# PTBP1, Polypyrimidine tract binding protein 1 in Chlorocebus sabaeus [A0A0D9RJZ5]

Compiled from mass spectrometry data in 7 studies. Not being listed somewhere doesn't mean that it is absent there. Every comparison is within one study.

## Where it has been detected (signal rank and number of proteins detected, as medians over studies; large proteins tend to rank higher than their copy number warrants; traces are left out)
COS-7 cells [rank 95 of 7900 (1 study)]
Vero E6 cells (Chlorocebus sabaeus with Severe acute respiratory syndrome coronavirus 2) [rank 140 of 2900 (6 studies, 51 to 220)]
Vero E6 cells [rank 210 of 5100 (2 studies, 190 to 240)]